== Protein abundance in whole cells of baker's yeast, Saccharomyces cerevisiae [1-270 of 3780] ==

Whole-cell lysates of cultured Saccharomyces cerevisiae were pooled, digested with trypsin and quantified by label-free mass spectrometry. A defined mixture of human proteins was added at known amounts to calibrate approximate absolute abundances. Baker's yeast is the classic Crabtree-positive species: it ferments glucose to ethanol even under aerobic conditions.

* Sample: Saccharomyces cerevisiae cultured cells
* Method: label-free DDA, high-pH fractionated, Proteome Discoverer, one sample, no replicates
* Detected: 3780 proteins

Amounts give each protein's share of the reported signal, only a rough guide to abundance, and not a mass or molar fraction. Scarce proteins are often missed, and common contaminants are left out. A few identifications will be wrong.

* TEF1 Elongation factor 1-alpha  2.7%
* ENO2 Enolase 2  2.6%
* TDH3 Glyceraldehyde-3-phosphate dehydrogenase 3  2.5%
* TDH2 Glyceraldehyde-3-phosphate dehydrogenase 2  2.3%
* CDC19 Pyruvate kinase 1  2%
* PGK1 Phosphoglycerate kinase  1.9%
* ENO1 Enolase 1  1.6%
* ADH1 Alcohol dehydrogenase 1  1.5%
* MET6 5-methyltetrahydropteroyltriglutamate--homocysteine methyltransferase  1.4%
* TDH1 Glyceraldehyde-3-phosphate dehydrogenase 1  1.4%
* PDC1 Pyruvate decarboxylase isozyme 1  1.3%
* SSB1 Ribosome-associated molecular chaperone SSB1  1.1%
* SSB2 Ribosome-associated molecular chaperone SSB2  1.1%
* SSA2 Heat shock protein SSA2  0.87%
* EFT1 Elongation factor 2  0.82%
* FBA1 Fructose-bisphosphate aldolase  0.76%
* SSA1 Heat shock protein SSA1  0.76%
* HSC82 ATP-dependent molecular chaperone HSC82  0.74%
* YEF3 Elongation factor 3A  0.72%
* HSP82 ATP-dependent molecular chaperone HSP82  0.67%
* SHM2 Serine hydroxymethyltransferase, cytosolic  0.66%
* MET17 Homocysteine/cysteine synthase  0.61%
* RPS1B Small ribosomal subunit protein eS1B  0.6%
* PMA1 Plasma membrane ATPase 1  0.59%
* GPM1 Phosphoglycerate mutase 1  0.58%
* RPS1A Small ribosomal subunit protein eS1A  0.58%
* RPS3 Small ribosomal subunit protein uS3  0.5%
* GDH1 NADP-specific glutamate dehydrogenase 1  0.48%
* RPL3 Large ribosomal subunit protein uL3  0.47%
* SAM2 S-adenosylmethionine synthase 2  0.46%
* RPL8B Large ribosomal subunit protein eL8B  0.46%
* RPP0 Large ribosomal subunit protein uL10  0.46%
* SAM1 S-adenosylmethionine synthase 1  0.46%
* RPL7A Large ribosomal subunit protein uL30A  0.44%
* TPI1 Triosephosphate isomerase  0.41%
* URA2 Multifunctional protein URA2  0.4%
* RPL8A Large ribosomal subunit protein eL8A  0.39%
* RPL7B Large ribosomal subunit protein uL30B  0.37%
* RPS0B Small ribosomal subunit protein uS2B  0.37%
* RPS19A Small ribosomal subunit protein eS19A  0.37%
* SAH1 Adenosylhomocysteinase  0.36%
* RPS9B Small ribosomal subunit protein uS4B  0.35%
* GND1 6-phosphogluconate dehydrogenase, decarboxylating 1  0.34%
* ALD6 Magnesium-activated aldehyde dehydrogenase, cytosolic  0.33%
* RPS9A Small ribosomal subunit protein uS4A  0.33%
* RPS18B Small ribosomal subunit protein uS13B  0.33%
* RPS4B Small ribosomal subunit protein eS4B  0.32%
* ILV5 Ketol-acid reductoisomerase, mitochondrial  0.32%
* P04040ups Catalase (Chain 2-527)  0.32%
* RPS6B Small ribosomal subunit protein eS6B  0.31%
* RPL26B Large ribosomal subunit protein uL24B  0.31%
* RPL4A Large ribosomal subunit protein uL4A  0.31%
* RPS5 Small ribosomal subunit protein uS7  0.3%
* RPL26A Large ribosomal subunit protein uL24A  0.3%
* RPL6A Large ribosomal subunit protein eL6A  0.29%
* RPL19A Large ribosomal subunit protein eL19A  0.29%
* RPS16A Small ribosomal subunit protein uS9A  0.29%
* RPS14B Small ribosomal subunit protein uS11B  0.29%
* Q06830ups Peroxiredoxin 1 (Chain 2-199)  0.29%
* RPL4B Large ribosomal subunit protein uL4B  0.29%
* RPL10 Large ribosomal subunit protein uL16  0.28%
* RPL20B Large ribosomal subunit protein eL20B  0.28%
* TIF1 ATP-dependent RNA helicase eIF4A  0.28%
* RPL21A Large ribosomal subunit protein eL21A  0.27%
* RPL6B Large ribosomal subunit protein eL6B  0.27%
* RPS8B Small ribosomal subunit protein eS8B  0.27%
* RPL2B Large ribosomal subunit protein uL2B  0.27%
* RPL27A Large ribosomal subunit protein eL27A  0.27%
* RPL13B Large ribosomal subunit protein eL13B  0.27%
* P01031ups Complement C5 (C5a anaphylatoxin) (Chain 678-751)  0.27%
* RPL21B Large ribosomal subunit protein eL21B  0.27%
* RPS17B Small ribosomal subunit protein eS17B  0.26%
* RPL17A Large ribosomal subunit protein uL22A  0.26%
* LYS20 Homocitrate synthase, cytosolic isozyme  0.26%
* PDC5 Pyruvate decarboxylase isozyme 2  0.26%
* SSE1 Heat shock protein homolog SSE1  0.26%
* RPS20 Small ribosomal subunit protein uS10  0.25%
* RPL11B Large ribosomal subunit protein uL5B  0.25%
* RPL13A Large ribosomal subunit protein eL13A  0.25%
* RPL25 Large ribosomal subunit protein uL23  0.24%
* HSP60 Heat shock protein 60, mitochondrial  0.24%
* RPS11A Small ribosomal subunit protein uS17A  0.24%
* P63165ups Small ubiquitin-related modifier 1 (Chain 1-97, N-terminal GST tag)  0.24%
* RPS7A Small ribosomal subunit protein eS7A  0.23%
* RPL12A Large ribosomal subunit protein uL11A  0.23%
* RPS13 Small ribosomal subunit protein uS15  0.23%
* RPS27B Small ribosomal subunit protein eS27B  0.23%
* RPL17B Large ribosomal subunit protein uL22B  0.23%
* LYS21 Homocitrate synthase, mitochondrial  0.22%
* SSA4 Heat shock protein SSA4  0.22%
* RPL16B Large ribosomal subunit protein uL13B  0.22%
* ASC1 Small ribosomal subunit protein RACK1  0.22%
* UGP1 UTP--glucose-1-phosphate uridylyltransferase  0.22%
* RPL18A Large ribosomal subunit protein eL18A  0.21%
* TAL1 Transaldolase  0.21%
* HYP2 Eukaryotic translation initiation factor 5A-1  0.21%
* FAS2 Fatty acid synthase subunit alpha  0.21%
* PGI1 Glucose-6-phosphate isomerase  0.21%
* RPS7B Small ribosomal subunit protein eS7B  0.21%
* IPP1 Inorganic pyrophosphatase  0.21%
* RPL9A Large ribosomal subunit protein uL6A  0.21%
* RPS15 Small ribosomal subunit protein uS19  0.21%
* ACT1 Actin  0.2%
* RPS24A Small ribosomal subunit protein eS24A  0.2%
* RPL16A Large ribosomal subunit protein uL13A  0.2%
* RPL9B Large ribosomal subunit protein uL6B  0.2%
* RPL1A Large ribosomal subunit protein uL1A  0.2%
* FAS1 Fatty acid synthase subunit beta  0.2%
* CPA2 Carbamoyl phosphate synthase arginine-specific large chain  0.2%
* ADE17 Bifunctional purine biosynthesis protein ADE17  0.2%
* RPS2 Small ribosomal subunit protein uS5  0.19%
* SSC1 Import motor subunit, mitochondrial  0.19%
* HEF3 Elongation factor 3B  0.19%
* ATP2 ATP synthase subunit beta, mitochondrial  0.18%
* MET5 Sulfite reductase [NADPH] subunit beta  0.18%
* PFK1 ATP-dependent 6-phosphofructokinase subunit alpha  0.18%
* P15559ups NAD(P)H dehydrogenase [quinone] 1 (Chain 2-274)  0.18%
* RPL32 Large ribosomal subunit protein eL32  0.18%
* BMH1 Protein BMH1  0.18%
* ACC1 Acetyl-CoA carboxylase  0.18%
* ATP1 ATP synthase subunit alpha, mitochondrial  0.18%
* RPL36B Large ribosomal subunit protein eL36B  0.18%
* TKL1 Transketolase 1  0.18%
* TMA19 Translationally-controlled tumor protein homolog  0.18%
* DLD3 D-2-hydroxyglutarate--pyruvate transhydrogenase DLD3  0.17%
* PET9 ADP,ATP carrier protein 2  0.17%
* ADH3 Alcohol dehydrogenase 3, mitochondrial  0.17%
* RPS22A Small ribosomal subunit protein uS8A  0.17%
* ADE3 C-1-tetrahydrofolate synthase, cytoplasmic  0.17%
* RPL23A Large ribosomal subunit protein uL14A  0.16%
* ADH5 Alcohol dehydrogenase 5  0.16%
* HTB1 Histone H2B.1  0.16%
* GPP1 Glycerol-1-phosphate phosphohydrolase 1  0.16%
* ADE57 Bifunctional purine biosynthetic protein ADE5,7  0.16%
* VMA1 V-type proton ATPase catalytic subunit A  0.16%
* RPL36A Large ribosomal subunit protein eL36A  0.16%
* RPS12 Small ribosomal subunit protein eS12  0.15%
* HIS4 Histidine biosynthesis trifunctional protein  0.15%
* RPL14A Large ribosomal subunit protein eL14A  0.15%
* SOD1 Superoxide dismutase [Cu-Zn]  0.15%
* TEF4 Elongation factor 1-gamma 2  0.15%
* P62937ups Peptidyl-prolyl cis-trans isomerase A (Chain 1-165, N terminal His tag)- Homo sapiens (Human)  0.15%
* BMH2 Protein BMH2  0.14%
* RPS26A Small ribosomal subunit protein eS26A  0.14%
* RPL14B Large ribosomal subunit protein eL14B  0.14%
* STM1 Suppressor protein STM1  0.14%
* HXK2 Hexokinase-2  0.14%
* RPL31A Large ribosomal subunit protein eL31A  0.14%
* PFK2 ATP-dependent 6-phosphofructokinase subunit beta  0.13%
* PYC1 Pyruvate carboxylase 1  0.13%
* ADE13 Adenylosuccinate lyase  0.13%
* RPL28 Large ribosomal subunit protein uL15  0.13%
* HOM2 Aspartate-semialdehyde dehydrogenase  0.13%
* P00167ups Cytochrome b5 (Chain 1-134, N-terminal His tag)  0.13%
* RPL31B Large ribosomal subunit protein eL31B  0.13%
* LYS9 Saccharopine dehydrogenase [NADP(+), L-glutamate-forming]  0.13%
* GUS1 Glutamate--tRNA ligase, cytoplasmic  0.12%
* RPL15A Large ribosomal subunit protein eL15A  0.12%
* PYK2 Pyruvate kinase 2  0.12%
* KAR2 Endoplasmic reticulum chaperone BiP  0.12%
* RPP2B Large ribosomal subunit protein P2B  0.12%
* RPL33A Large ribosomal subunit protein eL33A  0.12%
* LEU1 3-isopropylmalate dehydratase  0.12%
* GLN1 Glutamine synthetase  0.12%
* ALA1 Alanine--tRNA ligase, mitochondrial  0.12%
* TSA1 Peroxiredoxin TSA1  0.12%
* AAC3 ADP,ATP carrier protein 3  0.11%
* RPL35A Large ribosomal subunit protein uL29A  0.11%
* OLA1 Obg-like ATPase 1  0.11%
* ACS2 Acetyl-coenzyme A synthetase 2  0.11%
* RPS31 Ubiquitin-ribosomal protein eS31 fusion protein  0.11%
* PYC2 Pyruvate carboxylase 2  0.11%
* RPL24B Large ribosomal subunit protein eL24B  0.11%
* ACO1 Aconitate hydratase, mitochondrial  0.11%
* RPL24A Large ribosomal subunit protein eL24A  0.11%
* RPL38 Large ribosomal subunit protein eL38  0.11%
* PDC6 Pyruvate decarboxylase isozyme 3  0.11%
* ARG1 Argininosuccinate synthase  0.11%
* RPS10A Small ribosomal subunit protein eS10A  0.11%
* ADE12 Adenylosuccinate synthetase  0.1%
* EFB1 Elongation factor 1-beta  0.1%
* CPR1 Peptidyl-prolyl cis-trans isomerase  0.1%
* PAB1 Polyadenylate-binding protein, cytoplasmic and nuclear  0.1%
* ADK1 Adenylate kinase  0.1%
* SCP160 Protein SCP160  0.099%
* RPS28A Small ribosomal subunit protein eS28A  0.099%
* GPP2 Glycerol-1-phosphate phosphohydrolase 2  0.097%
* RPS25A Small ribosomal subunit protein eS25A  0.097%
* MET10 Sulfite reductase [NADPH] flavoprotein component  0.096%
* POR1 Non-selective voltage-gated ion channel 1  0.094%
* P62988ups Ubiquitin (Chain 1-76, N-terminal His tag)  0.094%
* ADE6 Phosphoribosylformylglycinamidine synthase  0.093%
* RPL33B Large ribosomal subunit protein eL33B  0.093%
* ILS1 Isoleucine--tRNA ligase, cytoplasmic  0.092%
* SSZ1 Ribosome-associated complex subunit SSZ1  0.092%
* CDC60 Leucine--tRNA ligase, cytoplasmic  0.091%
* KRS1 Lysine--tRNA ligase, cytoplasmic  0.091%
* RPL15B Large ribosomal subunit protein eL15B  0.09%
* VAS1 Valine--tRNA ligase, mitochondrial  0.089%
* HOM6 Homoserine dehydrogenase  0.088%
* RPP2A Large ribosomal subunit protein P2A  0.088%
* P02144ups Myoglobin (Chain 2-154)  0.086%
* GUA1 GMP synthase [glutamine-hydrolyzing]  0.086%
* VMA2 V-type proton ATPase subunit B  0.085%
* STI1 Heat shock protein STI1  0.085%
* LYS2 L-2-aminoadipate reductase  0.085%
* GRS1 Glycine--tRNA ligase 1, mitochondrial  0.084%
* GND2 6-phosphogluconate dehydrogenase, decarboxylating 2  0.084%
* PIL1 Sphingolipid long chain base-responsive protein PIL1  0.084%
* DED1 ATP-dependent RNA helicase DED1  0.083%
* CYS3 Cystathionine gamma-lyase  0.083%
* SER33 D-3-phosphoglycerate dehydrogenase 2  0.081%
* ZEO1 Protein ZEO1  0.081%
* HHF1 Histone H4  0.08%
* ARO1 Pentafunctional AROM polypeptide  0.08%
* RPL40A Ubiquitin-ribosomal protein eL40A fusion protein  0.08%
* CDS1 Phosphatidate cytidylyltransferase  0.08%
* YHB1 Flavohemoprotein  0.08%
* ADE1 Phosphoribosylaminoimidazole-succinocarboxamide synthase  0.079%
* CDC48 Cell division control protein 48  0.077%
* RPL34B Large ribosomal subunit protein eL34B  0.077%
* ILV2 Acetolactate synthase catalytic subunit, mitochondrial  0.077%
* SER3 D-3-phosphoglycerate dehydrogenase 1  0.076%
* BAT1 Branched-chain-amino-acid aminotransferase, mitochondrial  0.076%
* ILV3 Dihydroxy-acid dehydratase, mitochondrial  0.075%
* THS1 Threonine--tRNA ligase, cytoplasmic  0.075%
* RPL30 Large ribosomal subunit protein eL30  0.074%
* ADE2 Phosphoribosylaminoimidazole carboxylase  0.074%
* RPN6 26S proteasome regulatory subunit RPN6  0.073%
* RPL5 Large ribosomal subunit protein uL18  0.071%
* PDI1 Protein disulfide-isomerase  0.071%
* PSA1 Mannose-1-phosphate guanyltransferase  0.07%
* LYS12 Homoisocitrate dehydrogenase, mitochondrial  0.07%
* RPN9 26S proteasome regulatory subunit RPN9  0.07%
* ERG13 Hydroxymethylglutaryl-CoA synthase  0.07%
* ARG5,6 Protein ARG5,6, mitochondrial  0.069%
* RPG1 Eukaryotic translation initiation factor 3 subunit A  0.069%
* KAP123 Importin subunit beta-4  0.069%
* DPS1 Aspartate--tRNA ligase, cytoplasmic  0.069%
* ACO2 Homocitrate dehydratase, mitochondrial  0.069%
* GLT1 Glutamate synthase [NADH]  0.067%
* LEU2 3-isopropylmalate dehydrogenase  0.067%
* CYS4 Cystathionine beta-synthase  0.066%
* ECM10 Heat shock protein SSC3, mitochondrial  0.066%
* TY1B-ER1 Transposon Ty1-ER1 Gag-Pol polyprotein  0.065%
* MET3 Sulfate adenylyltransferase  0.064%
* RPS29A Small ribosomal subunit protein uS14A  0.064%
* RPL43A Large ribosomal subunit protein eL43A  0.063%
* SSE2 Heat shock protein homolog SSE2  0.062%
* IMD3 Inosine-5'-monophosphate dehydrogenase 3  0.062%
* RTN1 Reticulon-like protein 1  0.062%
* TY1B-MR2 Transposon Ty1-MR2 Gag-Pol polyprotein  0.062%
* RPS21A Small ribosomal subunit protein eS21A  0.062%
* IDP1 Isocitrate dehydrogenase [NADP], mitochondrial  0.061%
* TY1B-OR Transposon Ty1-OR Gag-Pol polyprotein  0.061%
* AHP1 Peroxiredoxin AHP1  0.061%
* TY1B-PR3 Transposon Ty1-PR3 Gag-Pol polyprotein  0.061%
* TY1B-DR1 Transposon Ty1-DR1 Gag-Pol polyprotein  0.06%
* RPS21B Small ribosomal subunit protein eS21B  0.06%
* VPS30 Vacuolar protein sorting-associated protein 30  0.06%
* YDR341C Arginine--tRNA ligase, cytoplasmic  0.059%
* SEC53 Phosphomannomutase  0.059%
* ASN2 Asparagine synthetase [glutamine-hydrolyzing] 2  0.058%
* ASN1 Asparagine synthetase [glutamine-hydrolyzing] 1  0.058%
* ERG20 Farnesyl pyrophosphate synthase  0.058%
* RPS29B Small ribosomal subunit protein uS14B  0.058%
* MCM3 DNA replication licensing factor MCM3  0.057%
* TRP5 Tryptophan synthase  0.057%
* TY1B-NL2 Transposon Ty1-NL2 Gag-Pol polyprotein  0.057%
* EGD1 Nascent polypeptide-associated complex subunit beta-1  0.057%

Many of the most abundant yeast proteins are fermentative. They include several glyceraldehyde-3-phosphate dehydrogenase isoforms (TDH1–3), both enolases, pyruvate kinase CDC19, phosphoglycerate kinase, pyruvate decarboxylase PDC1 and alcohol dehydrogenase ADH1. Elongation factors, the ribosome-associated chaperones SSB1/2 and Hsp90 isoforms are also prominent.